# Homo sapiens ITPR3 – Inositol 1,4,5-trisphosphate-gated calcium channel ITPR3 [Q14573] (entries 1 to 243 of 730)

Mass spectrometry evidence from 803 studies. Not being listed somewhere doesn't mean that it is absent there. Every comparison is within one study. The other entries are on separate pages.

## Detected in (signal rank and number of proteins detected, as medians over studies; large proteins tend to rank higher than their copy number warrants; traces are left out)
• proximal tubular epithelial cells [#120 of 6400 (1 study)]
• SNU-C5 cells (Homo sapiens with Escherichia coli) [#150 of 9100 (1 study)]
• SNU-C5 cells [#160 of 8000 (1 study)]
• Hs 578T cells [#150 of 5800 (1 study)]
• N/TERT-1 keratinocytes [#170 of 6900 (1 study)]
• organotypic epidermis [#200 of 6700 (1 study)]
• LM2 cells [#210 of 7400 (1 study)]
• HCCLM3 cells [#190 of 5800 (1 study)]
• MDA-MB-435 cells [#110 of 2000 (1 study)]
• renal proximal tubular epithelial cells (Homo sapiens with BK polyomavirus) [#230 of 7500 (1 study)]
• renal proximal tubular epithelial cells [#230 of 7500 (1 study)]
• valve interstitial cells [#230 of 7600 (1 study)]
• NCI-H1568 cells [#260 of 7200 (1 study)]
• TT cells [#280 of 8100 (1 study)]
• MCF7 and T47D cells [#270 of 7400 (1 study)]
• AGS cells [#230 of 5300 (3 studies, 160 to 3400)]
• ovarian clear cell carcinoma cells [#260 of 6100 (1 study)]
• cervical squamous cell carcinoma cells [#270 of 6300 (1 study)]
• testis [#260 of 5700 (1 study)]
• kidney tubular epithelial cells [#340 of 9200 (1 study)]
• SU.86.86 cells [#340 of 7900 (1 study)]
• HBLAK cells [#200 of 2400 (1 study)]
• NUGC-4 cells [#200 of 2300 (1 study)]
• fibroblasts (Homo sapiens with Human betaherpesvirus 5) [#360 of 6900 (1 study)]
• HPAC cells [#350 of 6100 (1 study)]
• A549-hACE2 cells (Homo sapiens with Severe acute respiratory syndrome coronavirus 2) [#400 of 6700 (1 study)]
• A549-hACE2 cells [#400 of 6700 (1 study)]
• enteroids [#400 of 6300 (1 study)]
• cultured breast cell line [#420 of 6900 (1 study)]
• midbrain organoids [#410 of 6300 (1 study)]
• oral squamous cell carcinoma [#350 of 4600 (1 study)]
• intestinal epithelial cell monolayers [#400 of 5500 (1 study)]
• urothelial cells [#480 of 7500 (1 study)]
• K029A cells [#450 of 6600 (1 study)]
• Capan-2 cells [#400 of 4900 (1 study)]
• urothelial cells (Homo sapiens with BK polyomavirus) [#500 of 7500 (1 study)]
• exocrine pancreas parenchyma [#440 of 5900 (1 study)]
• cancer cell lines [#480 of 6600 (1 study)]
• MDA-MB-231-LM2 cells [#450 of 5600 (1 study)]
• urothelial tumoroids [#370 of 3800 (1 study)]
• A-498 cells [#530 of 7400 (1 study)]
• LS180 cells [#660 of 11000 (1 study)]
• SNU-423 cells [#510 of 6600 (1 study)]
• pancreatic tumor epithelium [#360 of 3200 (1 study)]
• Panc 10.05 cells [#480 of 5500 (1 study)]
• RKO cells [#500 of 5600 (8 studies, middle half 410 to 750)]
• epithelium overlying fibroblastic foci [#340 of 2500 (1 study)]
• endothelial cells [#450 of 4300 (1 study)]
• pericytes [#560 of 6500 (1 study)]
• LS1034 cells [#650 of 7900 (1 study)]
• embryoid bodies [#750 of 9500 (1 study)]
• HFE145 cells [#380 of 2400 (1 study)]
• 1BR3-hTERT cells [#670 of 7400 (1 study)]
• Calu-3 cells (Homo sapiens with Severe acute respiratory syndrome coronavirus 2) [#670 of 7400 (4 studies, 98 to 1300)]
• femoral artery [#480 of 3600 (1 study)]
• Hep3B2.1-7 cells [#650 of 6600 (1 study)]
• bronchoalveolar lavage fluid [#560 of 4600 (1 study)]
• bronchial epithelial cells (Homo sapiens with Severe acute respiratory syndrome-related coronavirus) [#610 of 5400 (1 study)]
• LM3 cells [#610 of 5300 (1 study)]
• bronchial epithelial cells (Homo sapiens with Severe acute respiratory syndrome coronavirus 2) [#620 of 5400 (1 study)]
• urothelial tumor cells [#520 of 3700 (1 study)]
• Calu-3 cells [#740 of 7400 (2 studies, 190 to 1300)]
• Purkinje cells [#500 of 3400 (1 study)]
• GP2d cells [#680 of 6200 (1 study)]
• Tig120 fibroblasts [#510 of 3500 (1 study)]
• AsPC-1 cells [#550 of 4000 (3 studies, 240 to 1100)]
• A549 cells (Homo sapiens with Human adenovirus C serotype 5) [#680 of 5600 (1 study)]
• GAMG cells [#760 of 7000 (2 studies, 710 to 800)]
• low-grade serous ovarian cancer cells [#530 of 3400 (1 study)]
• HLE-B3 cells [#630 of 4600 (1 study)]
• HPAF-II cells [#570 of 3800 (2 studies, 450 to 690)]
• HPNE cells [#660 of 4900 (1 study)]
• low-grade serous ovarian carcinoma cell lines [#690 of 5500 (1 study)]
• MKN45 cells [#470 of 2400 (1 study)]
• LN-229 cells [#310 of 1100 (1 study)]
• JJN-3 cells [#880 of 8400 (1 study)]
• gastric cancer cell lines [#830 of 7500 (1 study)]
• mesangial cells [#790 of 6800 (1 study)]
• T47D cells [#740 of 5900 (3 studies, 530 to 1600)]
• A549 cells (Homo sapiens with Simian adenovirus Y25 with Severe acute respiratory syndrome coronavirus 2) [#780 of 6400 (1 study)]
• craniopharyngioma [#590 of 3600 (1 study)]
• dermal microvascular endothelial cells [#810 of 6700 (2 studies, 730 to 890)]
• OKF6/TERT1 cells [#650 of 4100 (1 study)]
• lung microvascular endothelial cells [#690 of 4600 (1 study)]
• pericytes (Homo sapiens with Human immunodeficiency virus 1 with Severe acute respiratory syndrome coronavirus 2) [#870 of 6500 (1 study)]
• RERF-LC-KJ cells [#620 of 3300 (1 study)]
• tumor [#880 of 6200 (1 study)]
• pericytes (Homo sapiens with Severe acute respiratory syndrome coronavirus 2) [#920 of 6500 (1 study)]
• myospheres [#570 of 2500 (1 study)]
• CFPAC-1 cells [#550 of 2300 (1 study)]
• cultured cancer cells [#1100 of 8300 (1 study)]
• MDA-MB-468 cells [#960 of 6200 (4 studies, 580 to 1600)]
• MCF7-TR cells [#690 of 3100 (1 study)]
• HFFF-TERT fibroblasts (Homo sapiens with Vaccinia virus) [#1000 of 6900 (2 studies, 900 to 1200)]
• HFFF-TERT fibroblasts [#1000 of 6900 (2 studies, 860 to 1200)]
• HUVEC [#1000 of 6500 (5 studies, 340 to 2900)]
• liver sinusoidal endothelial cells [#1000 of 6800 (1 study)]
• SW1990 cells [#1100 of 7000 (1 study)]
• pancreatic tumor [#1100 of 7600 (3 studies, 750 to 1600)]
• HEK293 Flp-In cells [#1200 of 8400 (1 study)]
• OE33 cells [#900 of 4600 (2 studies, 650 to 1100)]
• RT-112 cells [#680 of 2600 (1 study)]
• RPTEC/TERT1 cells [#840 of 4000 (1 study)]
• NCI-H929 cells [#1200 of 8500 (1 study)]
• KYSE-270 cells [#1200 of 8300 (1 study)]
• SK-MEL-28 cells [#1100 of 7000 (2 studies, 1000 to 1300)]
• HBEC3-KT cells [#930 of 4600 (1 study)]
• foreskin fibroblasts [#990 of 5100 (2 studies, 390 to 1600)]
• MDA-MB-231 cells [#960 of 4700 (35 studies, middle half 490 to 1400)]
• 1321N1 cells [#1500 of 11000 (1 study)]
• HCT116 cells [#1100 of 5400 (31 studies, middle half 730 to 1700)]
• giant cell tumor of bone cells [#1200 of 7000 (1 study)]
• NCI-H660 cells [#1400 of 9500 (1 study)]
• HT-1080 cells [#1000 of 5000 (5 studies, 400 to 2600)]
• ARPE-19 cells [#1200 of 6600 (2 studies, 190 to 2200)]
• Ishikawa cells [#1100 of 5400 (2 studies, 900 to 1300)]
• LNCaP AI cells [#1200 of 6700 (1 study)]
• intestinal organoid monolayers (Homo sapiens with microbial community) [#1200 of 6300 (1 study)]
• colorectal cancer organoids [#1200 of 6200 (3 studies, 430 to 1300)]
• ABC-1 cells [#870 of 3300 (1 study)]
• HaCaT cells (Homo sapiens with Human alphaherpesvirus 1) [#1200 of 5800 (1 study)]
• bone marrow stromal stem cells [#940 of 3700 (1 study)]
• NALM-6 cells [#1400 of 8100 (1 study)]
• HaCaT cells [#1300 of 7100 (4 studies, 1100 to 2500)]
• osteoblasts [#1300 of 7100 (1 study)]
• fibroblasts (Homo sapiens with Murine respirovirus) [#1400 of 7300 (1 study)]
• bronchial epithelial cells [#960 of 3700 (3 studies, 550 to 1100)]
• BxPC-3 cells [#930 of 3400 (2 studies, 930 to 940)]
• SUM159PT cells [#1200 of 5600 (5 studies, 330 to 4400)]
• mesenchymal stem cells [#1300 of 6900 (2 studies, 1200 to 1500)]
• HFFF-TERT fibroblasts (Homo sapiens with Human betaherpesvirus 5) [#1400 of 7000 (2 studies, 910 to 1800)]
• Caco-2 cells [#1200 of 5200 (5 studies, 850 to 1600)]
• WM239A cells [#1400 of 7200 (1 study)]
• iPSC-derived macrophages [#1600 of 9100 (1 study)]
• synovial fibroblasts [#1300 of 6000 (1 study)]
• fibroblasts [#1400 of 7300 (3 studies, 600 to 2700)]
• prostate tumor orthograft (Homo sapiens with Mus musculus) [#910 of 3000 (1 study)]
• SK-MEL-239 cells [#1100 of 4700 (1 study)]
• placenta barrier model [#1400 of 7000 (1 study)]
• DKFZ-BT66 cells [#1300 of 5700 (1 study)]
• MCF10A cells [#1300 of 5600 (9 studies, middle half 1100 to 1800)]
• HFFF2 cells (Homo sapiens with Human betaherpesvirus 5) [#1400 of 6800 (1 study)]
• H4 cells [#1200 of 5100 (1 study)]
• CuFi-5 cells [#1100 of 3700 (1 study)]
• KBM-7 cells [#1500 of 7500 (1 study)]
• epidermis [#760 of 1900 (1 study)]
• lung [#1200 of 4700 (7 studies, 630 to 2300)]
• head and neck squamous cell carcinoma tumor [#1700 of 9200 (1 study)]
• VM-Cub-1 cells [#870 of 2400 (1 study)]
• MD55A3 cells [#1600 of 7700 (1 study)]
• QH cells [#1100 of 3500 (1 study)]
• H441 cells [#1600 of 7600 (3 studies, 660 to 1600)]
• pancreatic duct-like organoids [#1300 of 5200 (2 studies, 1200 to 1400)]
• RPE1 cells [#1300 of 5100 (2 studies, 970 to 1600)]
• honeycomb cyst airway [#1100 of 3500 (1 study)]
• T24 cells [#1400 of 5700 (3 studies, 440 to 2400)]
• A549 cells (Homo sapiens with Severe acute respiratory syndrome coronavirus 2) [#1200 of 4500 (3 studies, 1200 to 2700)]
• bladder cancer cell lines [#1300 of 4900 (1 study)]
• patient-derived tumoroids [#1500 of 6600 (1 study)]
• aortic endothelial cells [#1400 of 6100 (2 studies, 590 to 2300)]
• A549 cells [#1500 of 6400 (25 studies, middle half 1200 to 2200)]
• BT-20 cells [#1400 of 6000 (2 studies, 120 to 2800)]
• soleus muscle [#1400 of 5800 (1 study)]
• PSN1 cells [#1800 of 8900 (1 study)]
• Caco-2 cells (Homo sapiens with Severe acute respiratory syndrome coronavirus 2) [#1400 of 5100 (4 studies, 300 to 2000)]
• MFM223 and MDA-MB-231 cells [#1600 of 6900 (1 study)]
• COR-L24 cells [#1800 of 8500 (1 study)]
• limbal epithelial stem cells [#1200 of 4100 (1 study)]
• U-87 MG cells [#1400 of 5200 (4 studies, 920 to 2000)]
• PC-3 cells [#1500 of 6000 (8 studies, middle half 1300 to 1700)]
• SKOV3-IP1 cells [#1600 of 6300 (1 study)]
• esophagus [#1200 of 3800 (4 studies, 590 to 1800)]
• lung adenocarcinoma cells [#1700 of 7100 (2 studies, 1300 to 2000)]
• SW1710 cells [#1000 of 2500 (1 study)]
• A549 cells (Homo sapiens with Influenza B virus) [#1500 of 5300 (1 study)]
• lung endothelial cells [#1900 of 8500 (1 study)]
• HFFF2 cells [#1700 of 6700 (1 study)]
• lung tumor [#1400 of 4700 (5 studies, 630 to 2600)]
• hTERT RPE-1 cells [#1700 of 7100 (3 studies, 560 to 4200)]
• glioblastoma stem cells [#1100 of 2900 (2 studies, 1000 to 1200)]
• N/TERT keratinocytes [#1400 of 4700 (1 study)]
• OCI-Ly1 cells [#1800 of 7900 (1 study)]
• luminal progenitor cells [#1600 of 5800 (1 study)]
• metastatic pancreatic ductal adenocarcinoma tumor [#1700 of 7000 (1 study)]
• bile duct [#1400 of 4600 (1 study)]
• colon mucosa [#1400 of 4200 (3 studies, 1200 to 2000)]
• synovial membrane [#1800 of 7000 (1 study)]
• dermal fibroblasts [#1600 of 5800 (6 studies, 1300 to 2800)]
• kidney endothelial cells [#2000 of 8500 (1 study)]
• osteosarcoma cells [#1800 of 7100 (1 study)]
• astrocytes [#1600 of 5600 (1 study)]
• NCI-H292 cells [#1600 of 6000 (1 study)]
• SCaBER cells [#1600 of 5400 (1 study)]
• umbilical vein endothelial cells [#1500 of 5200 (5 studies, 1200 to 2200)]
• PC-3 and PC-3M cells [#1100 of 2600 (1 study)]
• glioma stem cells [#1800 of 7000 (3 studies, 1600 to 2300)]
• dermal lymphatic endothelial cells [#1500 of 4600 (1 study)]
• cardiac endothelial cells [#2000 of 8400 (1 study)]
• ovarian carcinoma [#1400 of 4400 (1 study)]
• nasal mucosa [#1400 of 4000 (1 study)]
• HUVEC-CS cells [#1700 of 5900 (1 study)]
• SK-OV-3 cells [#1400 of 4400 (4 studies, 710 to 2500)]
• MCF7 cells [#1700 of 6400 (19 studies, middle half 1200 to 2000)]
• internal thoracic artery endothelial cells [#1200 of 3000 (1 study)]
• brain endothelial cells [#2000 of 8500 (1 study)]
• HFF-1 cells (Homo sapiens with Human betaherpesvirus 5) [#1600 of 5100 (1 study)]
• TIG-3 cells [#1800 of 6700 (1 study)]
• epidermal keratinocytes [#1300 of 3400 (2 studies, 760 to 1900)]
• KCNR cells [#2100 of 8700 (1 study)]
• gingival fibroblasts (Homo sapiens with Human alphaherpesvirus 1) [#1600 of 5200 (1 study)]
• PeTa cells [#1400 of 3700 (1 study)]
• RPMI-8226 cells [#1800 of 6200 (2 studies, 340 to 3300)]
• pancreatic stellate cells [#1500 of 4200 (1 study)]
• SK-BR-3 cells [#1700 of 5700 (2 studies, 430 to 3100)]
• A549-ACE2 cells (Homo sapiens with Severe acute respiratory syndrome coronavirus 2) [#1800 of 6000 (2 studies, 1000 to 2600)]
• EBC-1 cells [#1700 of 5000 (2 studies, 1300 to 2000)]
• HFF-1 cells [#2000 of 7200 (2 studies, 1800 to 2200)]
• A549 cells (Homo sapiens with Influenza A virus) [#2000 of 7100 (4 studies, 270 to 3500)]
• SW480 cells [#1900 of 6700 (8 studies, middle half 1600 to 2900)]
• SCC13 cells [#1600 of 4400 (1 study)]
• fibroblasts (Homo sapiens with human cytomegalovirus) [#1900 of 6600 (1 study)]
• amnion [#1100 of 2100 (1 study)]
• metastatic tumor [#1100 of 2100 (1 study)]
• PNT1A cells [#1700 of 5300 (1 study)]
• HT-29 cells [#2000 of 7100 (6 studies, 170 to 2700)]
• VCaP cells [#1900 of 6300 (2 studies, 1500 to 2300)]
• HCA2 fibroblasts [#1100 of 2000 (1 study)]
• colon goblet cells [#2000 of 6800 (1 study)]
• prostate cancer organoids [#2000 of 7100 (1 study)]
• endothelial colony forming cells [#2200 of 8300 (1 study)]
• Ewing sarcoma xenograft tumors (Homo sapiens with Mus musculus) [#1800 of 5600 (1 study)]
• pancreatic cancer cells [#1900 of 6300 (3 studies, 1500 to 2100)]
• thyroid gland [#1600 of 4100 (2 studies, 1500 to 1700)]
• meningioma [#980 of 1600 (2 studies, 540 to 1400)]
• SCC-25 cells [#1400 of 3300 (1 study)]
• A549-ACE2 cells [#1900 of 6000 (2 studies, 990 to 2800)]
• hCMEC/D3 cells [#1800 of 5500 (2 studies, 1400 to 2300)]
• mammary xenograft tumor (Homo sapiens with Mus musculus) [#2200 of 8100 (1 study)]
• HEK293 cells [#2100 of 7100 (28 studies, middle half 1600 to 2900)]
• PL45 cells [#1200 of 2500 (1 study)]
• LGG275 astrocytoma cells [#1800 of 5300 (1 study)]
• prostate cancer cells [#2300 of 8400 (2 studies, 1500 to 3100)]
• astrocytes (Homo sapiens with Human immunodeficiency virus 1 with Severe acute respiratory syndrome coronavirus 2) [#1900 of 5600 (1 study)]